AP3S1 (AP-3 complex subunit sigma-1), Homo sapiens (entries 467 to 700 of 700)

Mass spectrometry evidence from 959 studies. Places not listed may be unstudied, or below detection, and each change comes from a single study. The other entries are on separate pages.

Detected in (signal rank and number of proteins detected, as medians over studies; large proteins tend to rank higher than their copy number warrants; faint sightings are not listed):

  Capan-2 cells: #2700 of 4900 (1 study)
  D283 Med cells: #3800 of 9600 (1 study)
  LGG275 astrocytoma cells: #2800 of 5300 (1 study)
  pancreatic stellate cells: #2500 of 4200 (1 study)
  peripheral blood leukemia cells: #2900 of 5600 (3 studies, 2900 to 3600)
  SW620 cells: #3300 of 7200 (2 studies, 3100 to 3600)
  BeWo b30 cells: #2500 of 4000 (1 study)
  iPSC-derived cardiomyocytes: #3100 of 6400 (4 studies, 1700 to 3500)
  enteroids: #3100 of 6300 (1 study)
  A549 cells (Homo sapiens with Influenza B virus): #2900 of 5300 (1 study)
  RERF-LC-KJ cells: #2200 of 3300 (1 study)
  2102Ep cells: #2200 of 3200 (1 study)
  memory T cells: #2900 of 5500 (1 study)
  SeAx cells: #2300 of 3500 (1 study)
  WM239A cells: #3400 of 7200 (1 study)
  endometrium: #2500 of 4000 (1 study)
  cervical squamous cell carcinoma cells: #3200 of 6300 (1 study)
  AMO-1 cells: #2900 of 5300 (1 study)
  Caki-1 cells: #2300 of 3400 (1 study)
  CaOV3 cells: #2800 of 5000 (1 study)
  A549-hACE2 cells: #3300 of 6700 (1 study)
  HFFF-TERT fibroblasts (Homo sapiens with Human betaherpesvirus 5): #3400 of 7000 (2 studies, 3200 to 3500)
  ACHN cells: #2400 of 3400 (1 study)
  jejunal enterocytes: #3200 of 6200 (1 study)
  MDA-MB-468 cells: #3000 of 5600 (3 studies, 2400 to 3500)
  pancreatic islets: #3400 of 6900 (1 study)
  endothelial cells: #2700 of 4300 (1 study)
  heart: #2600 of 4200 (1 study)
  OCI-Ly1 cells: #3600 of 7900 (1 study)
  HL-60 cells: #3100 of 5700 (3 studies, 1600 to 3100)
  A549-hACE2 cells (Homo sapiens with Severe acute respiratory syndrome coronavirus 2): #3300 of 6700 (1 study)
  KG-1 cells: #3200 of 6000 (1 study)
  SK-N-SH cells (Homo sapiens with Severe acute respiratory syndrome coronavirus 2): #2800 of 4600 (1 study)
  HPAF-II cells: #2900 of 4900 (1 study)
  pluripotent stem cells: #3100 of 5600 (1 study)
  PNT1A cells: #3000 of 5300 (1 study)
  skin: #2900 of 5000 (4 studies, 2300 to 3000)
  osteosarcoma cells: #3500 of 7100 (1 study)
  NB4 cells: #2900 of 4900 (2 studies, 2500 to 3300)
  prefrontal cortex: #3800 of 8500 (1 study)
  BT-474 cells: #3200 of 5800 (4 studies, 2600 to 3700)
  MFM223 and MDA-MB-231 cells: #3500 of 6900 (1 study)
  iPSC-derived neural cells: #3800 of 8300 (1 study)
  breast: #3400 of 6600 (2 studies, 3000 to 3800)
  A549-ACE2 cells (Homo sapiens with Severe acute respiratory syndrome-related coronavirus): #3200 of 5700 (1 study)
  pluripotent stem cell-derived neurons: #2700 of 4100 (1 study)
  iPSC-derived retinal pigment epithelium: #3600 of 7600 (1 study)
  MD55A3 cells: #3700 of 7700 (1 study)
  MKL-1 cells (Homo sapiens with Merkel cell polyomavirus): #2600 of 3900 (1 study)
  SET-2 cells: #3200 of 5900 (1 study)
  MOLT-4 cells: #3100 of 5600 (2 studies, 3000 to 3300)
  1BR3-hTERT cells: #3600 of 7400 (1 study)
  NT2-D1 cells: #2900 of 4800 (1 study)
  RC-K8 cells: #3700 of 7800 (1 study)
  UT-7 cells: #3200 of 5900 (1 study)
  SK-N-BE(2) cells (Homo sapiens with Human alphaherpesvirus 3): #3200 of 5600 (1 study)
  A549-ACE2 cells (Homo sapiens with Severe acute respiratory syndrome coronavirus 2): #3200 of 5700 (3 studies, 2400 to 3900)
  HEL92.1.7 cells: #3300 of 5800 (1 study)
  MDA-MB-415 cells: #2700 of 4000 (1 study)
  HSMM-C3 cells: #2800 of 4100 (1 study)
  skin-derived mast cells: #2700 of 4100 (1 study)
  proximal tubular epithelial cells: #3400 of 6400 (1 study)
  tumor: #3400 of 6200 (1 study)
  ERα-CALUX cells: #3000 of 4700 (1 study)
  kidney cortex: #3400 of 6200 (1 study)
  choroid plexus organoids: #3400 of 6300 (1 study)
  diffuse intrinsic pontine glioma cells: #2800 of 4100 (1 study)
  TIG-3 cells: #3600 of 6700 (1 study)
  THP-1 cells (Homo sapiens with Semliki Forest virus): #3100 of 4900 (1 study)
  T2 cells: #3000 of 4700 (1 study)
  peripheral blood AML blasts: #3300 of 5500 (1 study)
  KURAMOCHI cells: #3100 of 5100 (1 study)
  K029A cells: #3600 of 6600 (1 study)
  colon mucosa: #3000 of 4600 (2 studies, 2800 to 3200)
  stem cell-derived islets: #3000 of 4700 (1 study)
  colorectal cancer organoids: #3500 of 6300 (2 studies, 3200 to 3900)
  jejunal mucosa: #3600 of 6400 (1 study)
  KM12L4a cells: #3300 of 5600 (1 study)
  A549 cells (Homo sapiens with Simian adenovirus Y25 with Severe acute respiratory syndrome coronavirus 2): #3600 of 6400 (1 study)
  TEX cells: #3700 of 6800 (1 study)
  jejunal enteroids: #3700 of 6700 (1 study)
  myocardium: #3500 of 6000 (1 study)
  iPSC-derived cardiac cells: #3700 of 6800 (1 study)
  esophagus: #3500 of 5800 (3 studies, 2100 to 3800)
  NALM-6 cells: #4200 of 8100 (1 study)
  trophectoderm-like cells: #4300 of 8600 (1 study)
  NCI-H929 cells: #4400 of 8500 (1 study)
  lung microvascular endothelial cells: #3200 of 4600 (1 study)
  OV81.2 cells: #4000 of 7200 (1 study)
  HCCLM3 cells: #3600 of 5800 (1 study)
  NIH:OVCAR-3 cells: #3400 of 4900 (1 study)
  cardiac organoids: #3900 of 6600 (1 study)
  astrocytes (Homo sapiens with Severe acute respiratory syndrome coronavirus 2): #3600 of 5600 (1 study)
  JJN-3 cells: #4500 of 8400 (1 study)
  hepatocytes: #3500 of 5100 (3 studies, 2900 to 3500)
  luminal progenitor cells: #3800 of 5800 (1 study)
  LNCaP cells: #4000 of 6600 (3 studies, 3900 to 4200)
  left ventricle: #4100 of 6700 (2 studies, 4000 to 4200)
  embryoid bodies: #4300 of 7200 (1 study)
  LNCaP AI cells: #4200 of 6700 (1 study)
  astrocytes (Homo sapiens with Human immunodeficiency virus 1 with Severe acute respiratory syndrome coronavirus 2): #3800 of 5600 (1 study)
  KYSE-270 cells: #4600 of 8300 (1 study)
  A549 cells (Homo sapiens with Human adenovirus C serotype 5): #3900 of 5600 (1 study)
  MEL202 R625G-DEG cells: #4600 of 7900 (1 study)
  organotypic epidermis: #4300 of 6700 (1 study)
  HaCaT cells (Homo sapiens with Human alphaherpesvirus 1): #4000 of 5800 (1 study)
  GSC456 glioblastoma stem cells: #4400 of 7000 (1 study)
  kidney tubulointerstitium: #4400 of 6800 (1 study)
  SU.86.86 cells: #4700 of 7900 (1 study)
  GP2d cells: #4300 of 6200 (1 study)
  KBM-7 cells: #4900 of 7500 (1 study)

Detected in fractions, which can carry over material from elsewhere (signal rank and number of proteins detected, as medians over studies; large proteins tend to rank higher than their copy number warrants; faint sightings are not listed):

  IMR-90 cells, insoluble fraction: #380 of 7300 (1 study)
  BLaER1 cells, chromatin: #340 of 4800 (1 study)
  IMR-90 cells, soluble fraction: #850 of 7100 (1 study)
  HEK293 cells, exported nanoparticle-condensate complexes: #650 of 2500 (1 study)
  BEAS-2B cells, cytoplasm: #840 of 3800 (1 study)
  foreskin fibroblasts, cytoplasm: #1100 of 5900 (1 study)
  MRC-5 cells, membranes: #830 of 2800 (1 study)
  rhabdomyosarcoma cells, membranes: #920 of 3300 (1 study)
  A549 cells, late endosomes (Homo sapiens with Influenza A virus): #1700 of 7200 (1 study)
  fibroblasts, cytosol: #1800 of 6100 (1 study)
  A549 cells, early endosomes (Homo sapiens with Influenza A virus): #2100 of 7400 (1 study)

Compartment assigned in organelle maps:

  cytosol: NCI-H2009 cells, SGBS preadipocytes, THP-1 cells, A549 cells
  cytosol, including cytoskeleton: HCC827 cells, MCF7 cells, NCI-H322 cells

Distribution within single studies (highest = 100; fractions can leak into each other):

  pleura cancer cell lines 100, kidney cancer cell lines 83, soft tissue cancer cell lines 80, thyroid cancer cells 78, down to upper aerodigestive tract cancer cell lines 47
  foreskin fibroblasts 100, embryoid bodies 49, induced pluripotent stem cells 44
  EOL-1 cells 100, ME-1 cells 82, OCI-AML3 cells 82, MM1 cells 79, down to NB4 cells 41
  COR-L24 cells 100, TT cells 66, KYSE-270 cells 34, SU.86.86 cells 29
  foreskin fibroblasts 100, embryonic stem cells 54, 2102Ep cells 40
  CAL-33 cells 100, SK-N-AS cells 97, HEK293T cells 67, Jurkat cells 45
  HCT116 cells 100, RPE1 cells 56, HEK293T cells 45, U2OS cells 41
  SNU-387 cells 100, HLE cells 51, HLF cells 47, SNU-182 cells 43, down to PH5CH hepatocytes 27
  NCI-H1975 cells 100, SK-MEL-147 cells 83, LPS141 cells 74, A431 cells 68, down to Jurkat cells 40
  SW1990 cells 100, AsPC-1 cells 35, Panc 10.05 cells 27, PANC-1 cells 24, down to MIA PaCa-2 cells 17
  SNU-387 cells 100, HLE cells 52, HLF cells 47, SNU-182 cells 43, down to PH5CH cells 27
  NCI-H1975 cells culture medium 100, NCI-H1437 cells culture medium 50, NCI-H23 cells culture medium 44
  SK-OV-3 cells 100, A2780 cells 52, IGROV1 cells 51, ES-2 cells 49, down to NIH:OVCAR-3 cells 26
  fractions of neural stem cells: cytosol 100, whole 91, nucleus 32
  fractions of HEK293T cells: whole 100, microsomes 81, SEC61b-positive ER membrane vesicles 48

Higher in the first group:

  Crohn's disease affected area vs control — ascending colon biopsies from pediatric patients — 2.2-fold (n=32)
  ulcerative colitis affected area vs control — ascending colon biopsies from pediatric patients — 1.8-fold (n=30)
  EBV infection (7 days) vs uninfected — primary B cells isolated from human peripheral blood and cultured — 1.4-fold (n=3)
  EBV infection (14 days) vs uninfected — primary B cells isolated from human peripheral blood and cultured — 1.4-fold (n=3)
  EBV infection (28 days) vs uninfected — primary B cells isolated from human peripheral blood and cultured — 1.6-fold (n=3)
  SARS-CoV-2 infection (24 h) vs mock — human Calu-3 cells — 1.4-fold (n=3)
  cortical organoids (IDMA medium) vs undifferentiated iPSCs — 10-week cortical organoids differentiated from human induced pluripotent stem cells vs human induced pluripotent stem cells (UCLiOO017-A-1 line) — 1.8-fold (n=3)
  BRG1 knockout after 8 months vs early time point — human HCT116 colorectal cancer cells — 1.4-fold (n=2)
  heat shock vs control — crude chromatin fraction of human HEK293 cells — 1.6-fold (n=3)
  day 12 of hepatogenic differentiation vs day 0 undifferentiated — human induced pluripotent stem cells undergoing hepatogenic differentiation — 2.1-fold (n=4)
  HNF4A DNA-binding domain deletion vs wild type, at day 16 — immature hepatocytes (day 16 of differentiation) derived from human embryonic stem cells — 1.7-fold (n=4)
  venetoclax-azacitidine resistant subline vs parental — human HL-60 acute myeloid leukemia cells — 1.6-fold (n=4)
  Ngn2-induced neurons (18 days) vs hiPSCs — human hiPSC-derived Ngn2-induced neurons vs human hiPSCs — 2.7-fold (n=2)
  9 days of differentiation vs undifferentiated iPSCs — human iPSC-derived NGN2-induced glial-free excitatory neurons (igNeurons) differentiated from iPSCs — 3.2-fold (n=3)
  day 40 neurons vs undifferentiated iPSCs — human iPSC-derived NGN2-induced glial-free excitatory neurons (igNeurons) differentiated from iPSCs — 3.5-fold (n=3)
  day 7 of neuronal induction vs undifferentiated iPSCs — human iPSC-derived cells carrying doxycycline-inducible NGN2, cultured feeder-free — 1.8-fold (n=3)
  day 14 of neuronal induction vs undifferentiated iPSCs — human iPSC-derived cells carrying doxycycline-inducible NGN2, cultured feeder-free — 1.6-fold (n=3)
  day 14 of neuronal differentiation vs undifferentiated iPSCs — human KOLF2.1J iPSCs differentiated into neurons in culture — 1.6-fold (n=5)
  day 21 of neuronal differentiation vs undifferentiated iPSCs — human KOLF2.1J iPSCs differentiated into neurons in culture — 1.8-fold (n=5)
  day 28 of neuronal differentiation vs undifferentiated iPSCs — human KOLF2.1J iPSCs differentiated into neurons in culture — 1.9-fold (n=5)
  imatinib-resistant ImR vs parental K562, both drug-free — human K562 chronic myeloid leukemia cells and their imatinib-resistant derivative ImR — 1.7-fold (n=4)
  hepatocellular carcinoma tumor vs adjacent non-tumor tissue — liver tissue from patients with hepatocellular carcinoma — 2.2-fold (n=124)
  lymphocyte-rich hepatocellular carcinoma vs adjacent normal tissue — formalin-fixed paraffin-embedded liver tissue from patients with hepatocellular carcinoma — 1.9-fold (n=13)
  TGF-β1 (10 days) vs untreated — human MCF10A cells — 1.3-fold (n=2)
  day 10 vs day 1 of differentiation, with IGF1 — primary human myotubes differentiated in culture from skeletal muscle myoblasts in serum-free medium — 1.6-fold (n=4)
  palbociclib 6 days vs 2 days — human RPE1 cells arrested in G1 with palbociclib — 1.3-fold (n=3)
  MZ1-resistant vs parental — human SUM159 breast cancer cells — 1.9-fold (n=4)

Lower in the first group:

  6-thioguanine vs untreated, in parental cells — human A375 melanoma cells — 2.2-fold (n=3, technical repeats)
  SARS-CoV-2 infection vs mock — primary human brain astrocytes cultured from healthy cortical tissue — 1.3-fold (n=3)
  HIV-1 and SARS-CoV-2 co-infection vs mock — primary human brain astrocytes cultured from healthy cortical tissue — 1.6-fold (n=3)
  adipogenic differentiation (14 days) vs undifferentiated — human bone marrow-derived mesenchymal stromal cells expanded in culture — 1.7-fold (n=5)
  invasive carcinoma vs FOXJ1-negative epithelium — laser-microdissected epithelial cells from human fallopian tube lesions and high-grade serous carcinoma — 1.9-fold (n=6)
  Alzheimer's disease (Braak 4-6) vs non-demented controls (Braak 0-3) — frontal cortex tissue homogenates from human donors — 1.8-fold (n=30)
  cerebral amyloid angiopathy vs non-demented controls (Braak 0-3) — frontal cortex tissue homogenates from human donors — 2.5-fold (n=5)
  MG132 vs DMSO in complete medium — human HEK293T cells — 1.7-fold (n=4)
  day 11 vs day 7 of culture — human hematopoietic stem cells cultured ex vivo — quantified only in Day 7 (n=4)
  HK83 Δtle5 Δglh vs wild-type HK83, both with A. actinomycetemcomitans JP2 — immortalized human gingival keratinocyte HGEK-16 cells — 1.7-fold (n=6)
  day 1 vs day 0 of neuronal differentiation — H9 human embryonic stem cells differentiating into induced neurons by NGN2 induction — 1.3-fold (n=2)
  iPSC 201B7 vs parental dermal fibroblasts — human induced pluripotent stem cells 201B7 vs human dermal fibroblasts HDF1388 in culture — 4.5-fold (n=3)
  day 7 of differentiation vs day 0 iPSCs — human Ff-I01 iPSCs differentiated into hepatocyte-like cells in 2D culture — 1.8-fold (n=3)
  LNCaP prostate cancer cells vs benign RWPE-1 cells, both in MEM — human LNCaP prostate cancer cells vs human RWPE-1 benign prostate epithelial cells — 2.4-fold (n=3)
  CAF-induced MDSC vs immature dendritic cells — monocyte-derived myeloid cells from healthy human blood donors — 1.7-fold (n=3)
  radioresistant OE33R vs parental radiosensitive OE33P — human OE33 oesophageal adenocarcinoma cells — 1.8-fold (n=4)
  500 nM brequinar (7 days) vs DMSO — human PaTu-8902 pancreatic cancer cells — 1.3-fold (n=3)
  5 uM brequinar (7 days) vs DMSO — human PaTu-8902 pancreatic cancer cells — 1.3-fold (n=3)
  day 18 vs day 0 of neuronal induction, 3D culture — human ReNcell neural stem cells differentiated into neurons — 1.5-fold (n=2)
  chronic vs acute stimulation at day 6 — in vitro stimulated primary human T cells — 2.2-fold (n=3)
  chronic vs acute stimulation at day 8 — in vitro stimulated primary human T cells — 2-fold (n=3)
  Semliki Forest virus infection vs mock — human THP-1 cells — 1.9-fold (n=4)
  reconditioning with whole blood vs decellularized — tissue-engineered human veins — 1.4-fold (n=15)

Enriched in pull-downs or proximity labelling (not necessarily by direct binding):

  NCAP-GFP-His pull-down vs GFP-His alone, both after 100 µM arsenite for 1 h — anti-His pull-downs from human A549 lung carcinoma cells transfected with GFP-His-tagged constructs — 2.9-fold (n=3)
  biotin labeling vs no biotin, both after bafilomycin A1 pretreatment — streptavidin pull-downs from human cells expressing miniTurbo-OPTN-GFP — 4.3-fold (n=4)
  FLAG-TurboID-UPF1 vs FLAG-TurboID alone, in SMG7 knockout cells with SMG5 knockdown — streptavidin pull-downs of biotinylated proteins from human Flp-In T-REx 293 cells expressing FLAG-TurboID constructs — quantified only in UPF1 KO+SMG5 KD (n=3)
  ADAR1 p150 EAA mutant bait vs GFP control bait, no interferon — tagged-bait pull-downs from human Flp-In T-REx 293 cells — 6.6-fold (n=3)
  RPN1-biotin pull-down vs untagged wild-type control, not cross-linked — streptavidin pull-downs from human HCT116 cells — quantified only in RPN1 tag (n=2)
  full-length RNPS1-TurboID vs NLS-TurboID control — streptavidin pull-downs of biotinylated proteins from human HEK293 Flp-In T-REx cells expressing FLAG-TurboID constructs — quantified only in RNPS1 full-length (n=4)
  RNPS1 C-terminal deletion-TurboID vs NLS-TurboID control — streptavidin pull-downs of biotinylated proteins from human HEK293 Flp-In T-REx cells expressing FLAG-TurboID constructs — quantified only in RNPS1 DelC (n=4)
  RNPS1 RRM-TurboID vs NLS-TurboID control — streptavidin pull-downs of biotinylated proteins from human HEK293 Flp-In T-REx cells expressing FLAG-TurboID constructs — quantified only in RNPS1 RRM (n=4)
  TurboID-TMEM192 vs cytosolic TurboID-NES, both after starvation and replenishment — streptavidin pull-downs of biotinylated proteins from human Flp-In T-REx 293 cells expressing TurboID fusions — 13-fold (n=3)
  anti-CCT3 IP vs mock IgG IP, cytoplasmic fraction — pull-downs from the cytoplasmic fraction of DSP-crosslinked human HEK293-F cells — quantified only in cytoplasm CCT3 (n=4)
  H1.2 pull-down vs empty beads — Strep-Tactin pull-downs from human HEK293T cell lysate — 88-fold (n=3)
  H1.2 pull-down vs beads only — Strep-tag pull-downs from human HEK293T cell lysate with recombinant H1.2 bait vs Strep-tag pull-downs from human HEK293T cell lysate with no bait protein — 65-fold (n=3)
  BioID1-LRRK2 pull-down vs BioID1 tag alone — BioID1 streptavidin pull-downs from human HEK293T cells — 4.8-fold (n=8)
  AIFM1-HA pull-down vs mock — anti-HA pull-downs from human HEK293T AIFM1 knockout cells — quantified only in AIFM1-HA (n=4)
  FLAG-BAD pull-down vs empty vector pull-down — anti-FLAG pull-downs from human HKE3 colon cancer cells — 2.2-fold (n=6)
  anti-DCAF1 pull-down vs IgG pull-down, VPR08 (150)-treated cells — immunoprecipitates from human JJN3 myeloma cells — quantified only in DCAF1 VPR08 150 (n=3)
  anti-DCAF1 pull-down vs IgG pull-down, VPR08 (300)-treated cells — immunoprecipitates from human JJN3 myeloma cells — quantified only in DCAF1 VPR08 300 (n=3)
  StcE E447D pull-down vs unenriched lysate — StcE E447D mucin pull-downs from human OVCAR-3 ovarian cancer cell lysate vs human OVCAR-3 ovarian cancer cell lysate — 17-fold (n=3)
  V5-CT45 pull-down vs V5 alone — anti-V5 pull-downs from human OVCAR5 ovarian cancer cells — quantified only in OVCAR5 V5-CT45 (n=3)
  GFP-VPS4a pull-down vs GFP control pull-down — anti-GFP pull-downs from human U2OS cells — 5-fold (n=3)

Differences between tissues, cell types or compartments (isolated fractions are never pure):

  embryonal carcinoma cells vs foreskin fibroblasts — Homo sapiens — 2.4-fold lower (n=3)
  density fraction 4 (endo-lysosomal-enriched EVs) vs fraction 1 (plasma membrane-enriched EVs) — extracellular vesicles isolated by density gradient from postmortem brain tissue of individuals with Alzheimer's disease — 2.6-fold higher (n=8)
  density fraction 8 vs fraction 1 — extracellular vesicles isolated by density gradient from postmortem brain tissue of individuals with Alzheimer's disease — 5.3-fold higher (n=5)
  nucleus vs cytosol, resting cells — Homo sapiens CD4+ T cells — 1.9-fold lower (n=3)
  cultured fibroblasts vs cultured keratinocytes — Homo sapiens — 2.1-fold higher (n=5)
  embryonic stem cells vs foreskin fibroblasts — Homo sapiens — 1.8-fold lower (n=3)
  fibroblasts vs iPSCs — Homo sapiens — 2.3-fold higher (n=3)
  foreskin fibroblasts vs H9 embryonic stem cells — Homo sapiens — 1.5-fold higher (n=3)
  foreskin fibroblasts vs HS980 embryonic stem cells — Homo sapiens — 1.5-fold higher (n=3)
  nuclear vs cytoplasmic fraction, mock-infected — Homo sapiens foreskin fibroblasts — 5-fold lower (n=3)
  HCT116 vs HCT15 cells, both with BSA vehicle — Homo sapiens — 1.9-fold higher (n=6)
  nuclear fraction vs cytoplasmic fraction — Homo sapiens HEK293F cells — 2.2-fold lower (n=4)
  HLE cells vs PH5CH hepatocytes — Homo sapiens — 1.9-fold higher (n=3)
  HUVECs vs iPSCs — Homo sapiens — 2-fold higher (n=3)
  liver sinusoidal endothelial cells vs hepatocytes — Homo sapiens — 3.6-fold higher (n=3)
  MCF-7 vs HEK293 cells — Homo sapiens — 2.3-fold lower (n=3)
  monocytes vs CD8+ T cells — Homo sapiens — 1.8-fold higher (n=4)
  nucleus vs whole cell input — human neural stem cells — 2.6-fold lower (n=4)
  nucleus vs cytosol — human neural stem cells — 3-fold lower (n=4)
  islets vs exocrine tissue, non-pregnant — Homo sapiens — 1.6-fold lower (n=6)
  stroma vs tumor epithelium — Homo sapiens — 1.9-fold higher (n=15)
  PC3 vs 22RV1 cells, both vehicle controls in full medium — Homo sapiens — 1.8-fold higher (n=2)
  subacromial bursa vs supraspinatus tendon — Homo sapiens — 1.7-fold lower (n=7)
  extracellular vesicles vs whole cell lysate — Homo sapiens trophectoderm stem cells — 2.7-fold lower (n=6)

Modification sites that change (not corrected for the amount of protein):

  K41 acetylation (Q92572): KANSL2 knockout vs wild type — human JJN3 multiple myeloma cells — 1.5-fold lower (n=4)